CAALFM_C105160CA (Phosphatidyl synthase), Candida albicans

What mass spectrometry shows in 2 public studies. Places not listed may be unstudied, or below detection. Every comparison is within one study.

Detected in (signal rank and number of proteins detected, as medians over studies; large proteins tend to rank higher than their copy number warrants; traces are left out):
cultured cells; rank 2800 of 4300 (1 study)

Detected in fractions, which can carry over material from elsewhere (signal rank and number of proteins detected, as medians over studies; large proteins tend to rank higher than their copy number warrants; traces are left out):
cultured cells, mitochondria; rank 530 of 2000 (1 study)

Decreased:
Candida albicans cells | gid5 deletion vs wild type | 2.1× (n=3)
Candida albicans cells | gid4 deletion vs wild type, 60 min copper stress | 1.7× (n=2)